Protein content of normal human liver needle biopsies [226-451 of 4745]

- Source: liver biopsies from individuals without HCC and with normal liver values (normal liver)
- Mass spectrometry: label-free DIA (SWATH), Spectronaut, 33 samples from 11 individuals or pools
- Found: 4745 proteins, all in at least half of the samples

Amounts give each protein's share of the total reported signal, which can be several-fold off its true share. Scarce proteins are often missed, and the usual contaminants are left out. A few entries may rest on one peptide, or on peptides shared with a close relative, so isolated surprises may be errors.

226. Prohibitin-2 (PHB2); 650 ppm
227. Flavin-containing monooxygenase 3 (FMO3); 650 ppm
228. Glutamine amidotransferase-like class 1 domain-containing protein 3, mitochondrial (GATD3); 640 ppm
229. Malate dehydrogenase, mitochondrial (MDH2); 640 ppm
230. Hydroxyacylglutathione hydrolase, mitochondrial (HAGH); 640 ppm
231. Heat shock cognate 71 kDa protein (HSPA8); 630 ppm
232. Sulfotransferase 2A1 (SULT2A1); 630 ppm
233. Profilin-1 (PFN1); 630 ppm
234. Protein-glutamine gamma-glutamyltransferase 2 (TGM2); 620 ppm
235. Cytochrome c oxidase subunit 4 isoform 1, mitochondrial (COX4I1); 620 ppm
236. Protein SERAC1 (SERAC1); 610 ppm, detected in 25 of 33
237. Elongation factor 2 (EEF2); 610 ppm
238. Ribosomal protein uL24-like (RPL26L1); 610 ppm
239. Histone H1.0 (H1-0); 600 ppm
240. 3-hydroxyisobutyryl-CoA hydrolase, mitochondrial (HIBCH); 600 ppm
241. Immunoglobulin heavy constant alpha 1 (IGHA1); 600 ppm
242. UDP-glucose 6-dehydrogenase (UGDH); 600 ppm
243. Apoptosis-inducing factor 1, mitochondrial (AIFM1); 590 ppm
244. Neutrophil defensin 1 (DEFA1); 590 ppm
245. Enoyl-CoA hydratase domain-containing protein 2, mitochondrial (ECHDC2); 590 ppm
246. 3-hydroxyacyl-CoA dehydrogenase type-2 (HSD17B10); 590 ppm
247. Electron transfer flavoprotein subunit alpha, mitochondrial (ETFA); 580 ppm
248. Long-chain-fatty-acid--CoA ligase 6 (ACSL6); 580 ppm
249. Alpha-1-antitrypsin (SERPINA1); 570 ppm
250. 116 kDa U5 small nuclear ribonucleoprotein component (EFTUD2); 570 ppm
251. Fibrinogen alpha chain (FGA); 570 ppm
252. GTP:AMP phosphotransferase AK3, mitochondrial (AK3); 570 ppm
253. D-3-phosphoglycerate dehydrogenase (PHGDH); 560 ppm
254. Acyl-coenzyme A synthetase ACSM2B, mitochondrial (ACSM2B); 560 ppm
255. Alpha-aminoadipic semialdehyde dehydrogenase (ALDH7A1); 560 ppm
256. UDP-glucuronosyltransferase 2B4 (UGT2B4); 560 ppm
257. Immunoglobulin kappa light chain (P0DOX7); 560 ppm
258. Paxillin (PXN); 550 ppm
259. Apolipoprotein E (APOE); 550 ppm
260. Small ribosomal subunit protein eS28 (RPS28); 550 ppm
261. Non-selective voltage-gated ion channel VDAC1 (VDAC1); 550 ppm
262. Beta-ureidopropionase (UPB1); 540 ppm
263. N(G),N(G)-dimethylarginine dimethylaminohydrolase 1 (DDAH1); 540 ppm
264. Cytoplasmic aconitate hydratase (ACO1); 540 ppm
265. Bridge-like lipid transfer protein family member 3A (BLTP3A); 540 ppm
266. Cytochrome P450 1A2 (CYP1A2); 540 ppm
267. Tropomyosin alpha-3 chain (TPM3); 530 ppm
268. Ubiquitin-conjugating enzyme E2 R1 (CDC34); 530 ppm, detected in 30 of 33
269. 14-3-3 protein gamma (YWHAG); 530 ppm
270. Homogentisate 1,2-dioxygenase (HGD); 530 ppm
271. Glycogen phosphorylase, liver form (PYGL); 520 ppm
272. Omega-amidase NIT2 (NIT2); 520 ppm
273. Succinate--CoA ligase [GDP-forming] subunit beta, mitochondrial (SUCLG2); 520 ppm
274. Small ribosomal subunit protein eS26 (RPS26); 520 ppm
275. Zinc finger CCCH domain-containing protein 11A (ZC3H11A); 510 ppm, detected in 32 of 33
276. Thymosin beta-4 (TMSB4X); 510 ppm
277. Fibrinogen beta chain (FGB); 510 ppm
278. Ran-binding protein 9 (RANBP9); 500 ppm
279. Peroxisomal trans-2-enoyl-CoA reductase (PECR); 500 ppm
280. Transaldolase (TALDO1); 500 ppm
281. Ribosome-binding protein 1 (RRBP1); 500 ppm
282. Amine oxidase [flavin-containing] B (MAOB); 490 ppm
283. Phenylalanine-4-hydroxylase (PAH); 490 ppm
284. Tubulin beta chain (TUBB); 490 ppm
285. Probable ATP-dependent RNA helicase DDX52 (DDX52); 490 ppm, detected in 26 of 33
286. 14-3-3 protein zeta/delta (YWHAZ); 490 ppm
287. Apolipoprotein A-II (APOA2); 490 ppm
288. Receptor expression-enhancing protein 6 (REEP6); 490 ppm
289. UDP-glucuronosyltransferase 2B15 (UGT2B15); 480 ppm
290. Ras-related protein Rab-28 (RAB28); 480 ppm
291. Cytochrome P450 2A6 (CYP2A6); 480 ppm
292. Semaphorin-4B (SEMA4B); 480 ppm
293. Saccharopine dehydrogenase-like oxidoreductase (SCCPDH); 480 ppm
294. Mitochondrial carnitine/acylcarnitine carrier protein (SLC25A20); 480 ppm
295. Guanine nucleotide-binding protein G(I)/G(S)/G(T) subunit beta-1 (GNB1); 470 ppm
296. Small ribosomal subunit protein eS25 (RPS25); 470 ppm
297. Galectin-1 (LGALS1); 470 ppm
298. Dehydrogenase/reductase SDR family member 4 (DHRS4); 470 ppm
299. Ubiquitin carboxyl-terminal hydrolase 22 (USP22); 470 ppm, detected in 29 of 33
300. Pterin-4-alpha-carbinolamine dehydratase (PCBD1); 470 ppm
301. 2-aminomuconic semialdehyde dehydrogenase (ALDH8A1); 460 ppm
302. Immunoglobulin lambda-1 light chain (P0DOX8); 460 ppm
303. Transforming acidic coiled-coil-containing protein 3 (TACC3); 460 ppm, detected in 31 of 33
304. Large ribosomal subunit protein eL13 (RPL13); 460 ppm
305. Regucalcin (RGN); 460 ppm
306. Sideroflexin-1 (SFXN1); 460 ppm
307. Cytochrome b-c1 complex subunit 1, mitochondrial (UQCRC1); 450 ppm
308. Dimethylglycine dehydrogenase, mitochondrial (DMGDH); 450 ppm
309. Aldo-keto reductase family 7 member A3 (AKR7A3); 450 ppm
310. 17-beta-hydroxysteroid dehydrogenase type 6 (HSD17B6); 450 ppm
311. ATP synthase F(0) complex subunit e, mitochondrial (ATP5ME); 450 ppm
312. Phenazine biosynthesis-like domain-containing protein (PBLD); 450 ppm
313. Cathepsin B (CTSB); 450 ppm
314. Mitochondrial amidoxime reducing component 2 (MTARC2); 450 ppm
315. Small ribosomal subunit protein eS7 (RPS7); 450 ppm
316. Large ribosomal subunit protein eL22 (RPL22); 450 ppm
317. S-formylglutathione hydrolase (ESD); 450 ppm
318. Histone H1.2 (H1-2); 440 ppm
319. Small ribosomal subunit protein eS4, X isoform (RPS4X); 440 ppm
320. Succinate--CoA ligase [ADP/GDP-forming] subunit alpha, mitochondrial (SUCLG1); 440 ppm
321. Small ribosomal subunit protein uS3 (RPS3); 430 ppm
322. Glucose-6-phosphate isomerase (GPI); 430 ppm
323. NAD kinase 2, mitochondrial (NADK2); 430 ppm
324. Acyl-coenzyme A thioesterase 1 (ACOT1); 430 ppm
325. Enoyl-CoA delta isomerase 2 (ECI2); 430 ppm
326. Small ribosomal subunit protein uS11 (RPS14); 420 ppm
327. 11-beta-hydroxysteroid dehydrogenase 1 (HSD11B1); 420 ppm
328. Bifunctional epoxide hydrolase 2 (EPHX2); 420 ppm
329. Filamin-B (FLNB); 420 ppm
330. Short-chain specific acyl-CoA dehydrogenase, mitochondrial (ACADS); 410 ppm
331. ATP synthase F(0) complex subunit f, mitochondrial (ATP5MF); 410 ppm
332. Flavin-containing monooxygenase 5 (FMO5); 410 ppm
333. Aldo-keto reductase family 1 member C4 (AKR1C4); 410 ppm
334. S-adenosylmethionine synthase isoform type-1 (MAT1A); 410 ppm
335. Poly(rC)-binding protein 2 (PCBP2); 410 ppm
336. Annexin A5 (ANXA5); 410 ppm
337. Cytochrome c oxidase subunit 5A, mitochondrial (COX5A); 410 ppm
338. Collagen alpha-1(I) chain (COL1A1); 410 ppm
339. Cocaine esterase (CES2); 410 ppm
340. Microsomal triglyceride transfer protein large subunit (MTTP); 410 ppm
341. Myosin light chain 6B (MYL6B); 400 ppm
342. Hepatoma-derived growth factor (HDGF); 400 ppm
343. Heterogeneous nuclear ribonucleoprotein U (HNRNPU); 400 ppm
344. Large ribosomal subunit protein eL30 (RPL30); 400 ppm
345. Transketolase (TKT); 400 ppm
346. Cytochrome P450 2E1 (CYP2E1); 400 ppm
347. Complement C3 (C3); 400 ppm
348. Adenine phosphoribosyltransferase (APRT); 390 ppm
349. Annexin A4 (ANXA4); 390 ppm
350. Nucleophosmin (NPM1); 390 ppm
351. ATP synthase peripheral stalk subunit OSCP, mitochondrial (ATP5PO); 390 ppm
352. Succinate dehydrogenase [ubiquinone] iron-sulfur subunit, mitochondrial (SDHB); 390 ppm
353. Immunoglobulin heavy constant gamma 3 (IGHG3); 390 ppm
354. Cytosol aminopeptidase (LAP3); 390 ppm
355. Small ribosomal subunit protein uS4 (RPS9); 390 ppm
356. Myosin light polypeptide 6 (MYL6); 390 ppm
357. Large ribosomal subunit protein uL5 (RPL11); 390 ppm
358. Sterol 26-hydroxylase, mitochondrial (CYP27A1); 390 ppm
359. Electrogenic aspartate/glutamate antiporter SLC25A13, mitochondrial (SLC25A13); 380 ppm
360. Adenosylhomocysteinase (AHCY); 380 ppm
361. Small ribosomal subunit protein uS7 (RPS5); 380 ppm
362. ATP synthase peripheral stalk subunit d, mitochondrial (ATP5PD); 380 ppm
363. Alpha-2-macroglobulin (A2M); 380 ppm
364. Cofilin-2 (CFL2); 380 ppm
365. Cathepsin Z (CTSZ); 380 ppm
366. S-adenosylmethionine synthase isoform type-2 (MAT2A); 380 ppm
367. Cytochrome c oxidase subunit 6B1 (COX6B1); 380 ppm
368. Neutral alpha-glucosidase AB (GANAB); 380 ppm
369. Rab GDP dissociation inhibitor beta (GDI2); 380 ppm
370. Histamine N-methyltransferase (HNMT); 380 ppm
371. Glycine N-methyltransferase (GNMT); 380 ppm
372. Heat shock protein HSP 90-alpha (HSP90AA1); 380 ppm
373. Myosin-9 (MYH9); 380 ppm
374. Metallothionein-1B (MT1B); 380 ppm
375. Myotubularin-related protein 10 (MTMR10); 380 ppm
376. Sarcosine dehydrogenase, mitochondrial (SARDH); 370 ppm
377. Radixin (RDX); 370 ppm
378. Glycogen debranching enzyme (AGL); 370 ppm
379. Lamin-B2 (LMNB2); 370 ppm
380. Large ribosomal subunit protein eL29 (RPL29); 370 ppm
381. Alanine aminotransferase 1 (GPT); 370 ppm
382. ATP synthase F(1) complex subunit delta, mitochondrial (ATP5F1D); 370 ppm
383. Small ribosomal subunit protein uS15 (RPS13); 370 ppm
384. Large ribosomal subunit protein uL4 (RPL4); 370 ppm
385. Phosphoserine aminotransferase (PSAT1); 370 ppm
386. DNA polymerase delta subunit 2 (POLD2); 370 ppm
387. Small ribosomal subunit protein uS13 (RPS18); 370 ppm
388. Histone H2B type 3-B (H2BC26); 360 ppm
389. Protein NDRG2 (NDRG2); 360 ppm
390. Glucosidase 2 subunit beta (PRKCSH); 360 ppm
391. Small ribosomal subunit protein eS4, Y isoform 1 (RPS4Y1); 360 ppm
392. Large ribosomal subunit protein uL15 (RPL27A); 360 ppm
393. Delta-aminolevulinic acid dehydratase (ALAD); 360 ppm
394. Cystathionine beta-synthase (CBS); 360 ppm
395. Dolichyl-diphosphooligosaccharide--protein glycosyltransferase subunit 1 (RPN1); 360 ppm
396. ADP-ribosylation factor-like protein 2 (ARL2); 350 ppm, detected in 25 of 33
397. Aldehyde dehydrogenase X, mitochondrial (ALDH1B1); 350 ppm
398. ATP synthase peripheral stalk subunit b, mitochondrial (ATP5PB); 350 ppm
399. Vesicular integral-membrane protein VIP36 (LMAN2); 350 ppm
400. Myosin-10 (MYH10); 350 ppm
401. Glutaryl-CoA dehydrogenase, mitochondrial (GCDH); 350 ppm
402. Elongation factor 1-gamma (EEF1G); 340 ppm
403. Exportin-4 (XPO4); 340 ppm, detected in 29 of 33
404. Putative protein-lysine deacylase ABHD14B (ABHD14B); 340 ppm
405. Serine-protein kinase ATM (ATM); 340 ppm, detected in 30 of 33
406. Ras-related protein Rap-1b (RAP1B); 340 ppm
407. Ribosomal protein eL42-like (RPL36AL); 340 ppm
408. Plastin-2 (LCP1); 340 ppm
409. 2-Hydroxyacid oxidase 1 (HAO1); 340 ppm
410. Ribonuclease H2 subunit A (RNASEH2A); 340 ppm, detected in 21 of 33
411. 3-hydroxyisobutyrate dehydrogenase, mitochondrial (HIBADH); 340 ppm
412. Membrane-associated guanylate kinase, WW and PDZ domain-containing protein 1 (MAGI1); 330 ppm
413. Large ribosomal subunit protein eL19 (RPL19); 330 ppm
414. Arylacetamide deacetylase (AADAC); 330 ppm
415. Large ribosomal subunit protein eL27 (RPL27); 330 ppm
416. Small ribosomal subunit protein eS12 (RPS12); 330 ppm
417. Large ribosomal subunit protein eL6 (RPL6); 330 ppm
418. Large ribosomal subunit protein uL29 (RPL35); 330 ppm
419. Histone-lysine N-methyltransferase EHMT2 (EHMT2); 330 ppm, detected in 30 of 33
420. Small ribosomal subunit protein uS9 (RPS16); 330 ppm
421. Katanin p60 ATPase-containing subunit A1 (KATNA1); 330 ppm
422. Elongation factor Tu, mitochondrial (TUFM); 330 ppm
423. Cystathionine gamma-lyase (CTH); 320 ppm
424. Molybdenum cofactor biosynthesis protein 1 (MOCS1); 320 ppm
425. Proteasome subunit alpha type-7 (PSMA7); 320 ppm
426. Lysosomal acid glucosylceramidase (GBA1); 320 ppm, detected in 30 of 33
427. Sodium-dependent phosphate transporter 2 (SLC20A2); 320 ppm
428. Large ribosomal subunit protein uL30 (RPL7); 320 ppm
429. Staphylococcal nuclease domain-containing protein 1 (SND1); 320 ppm
430. Ras GTPase-activating-like protein IQGAP2 (IQGAP2); 320 ppm
431. SPRY domain-containing protein 4 (SPRYD4); 320 ppm
432. GTP-binding nuclear protein Ran (RAN); 320 ppm
433. Tropomodulin-2 (TMOD2); 320 ppm
434. Spectrin alpha chain, non-erythrocytic 1 (SPTAN1); 320 ppm
435. Alpha-actinin-1 (ACTN1); 320 ppm
436. Bile acid-CoA:amino acid N-acyltransferase (BAAT); 310 ppm
437. ATP synthase F(1) complex subunit epsilon, mitochondrial (ATP5F1E/ATP5F1EP2); 310 ppm
438. Urocanate hydratase (UROC1); 310 ppm
439. ADP-ribosylation factor 1 (ARF1); 310 ppm
440. Ubiquitin-conjugating enzyme E2 N (UBE2N); 310 ppm
441. Endoplasmic reticulum resident protein 29 (ERP29); 310 ppm
442. Elongation factor 1-delta (EEF1D); 310 ppm
443. Large ribosomal subunit protein eL28 (RPL28); 310 ppm
444. Cytochrome c oxidase subunit 7A2, mitochondrial (COX7A2); 310 ppm
445. Maleylacetoacetate isomerase (GSTZ1); 300 ppm
446. Eukaryotic translation initiation factor 5A-1 (EIF5A); 300 ppm
447. Small ribosomal subunit protein uS5 (RPS2); 300 ppm
448. Eukaryotic initiation factor 4A-I (EIF4A1); 300 ppm
449. Ester hydrolase C11orf54 (C11orf54); 300 ppm
450. Apolipoprotein C-III (APOC3); 300 ppm
451. Methylmalonyl-CoA mutase, mitochondrial (MMUT); 300 ppm